**sraP, Serine-rich adhesin for platelets, Staphylococcus aureus**

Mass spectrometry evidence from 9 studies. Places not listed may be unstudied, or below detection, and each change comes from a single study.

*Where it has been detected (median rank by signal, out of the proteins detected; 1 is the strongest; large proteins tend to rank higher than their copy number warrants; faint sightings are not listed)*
• cultured cells | #860 of 1700 (4 studies, 700 to 950)

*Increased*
• sorafenib-resistant isolate (3rd) vs wild type, in Staphylococcus aureus NCTC 8325 cells grown in B medium: 5.2x (n=4)
• 6 µM L15 (5 h) vs DMSO, in Staphylococcus aureus USA300 Lac (JE2) cells: 1.9x (n=4)
• 6 h vs 3 h of growth, in secreted proteins from Staphylococcus aureus USA300 LAC cultures grown in TSB: 2.2x (n=4)
• cefazolin (16 µg/mL) vs untreated, in Staphylococcus aureus USA300 JE2 cultures in BHI broth: 13x (n=3)

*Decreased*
• monensin-resistant mutant 2 vs susceptible parent strain, in Staphylococcus aureus USA300 JE2 strains grown in Mueller-Hinton broth: 3.4x (n=2)
• monensin-resistant mutant 3 vs susceptible parent strain, in Staphylococcus aureus USA300 JE2 strains grown in Mueller-Hinton broth: 2.8x (n=2)
• monensin-resistant mutant 4 vs susceptible parent strain, in Staphylococcus aureus USA300 JE2 strains grown in Mueller-Hinton broth: 3.1x (n=2)
• 3.13 µM I16 vs DMSO, stationary phase, in Staphylococcus aureus NCTC 8325 cultures in stationary growth phase: 3.8x (n=3)
• 500 µM 2,2-dipyridyl (6 h) vs untreated, in Staphylococcus aureus USA300 LAC wild-type cells grown in TSB: 1.7x (n=3)
• 16 h vs 3 h of growth, in secreted proteins from Staphylococcus aureus USA300 LAC cultures grown in TSB: 2.9x (n=4)
• growth on bovine serum vs growth on BHI, in Staphylococcus aureus JE2 (MRSA) cultures grown on agar: quantified only in BHI (n=5)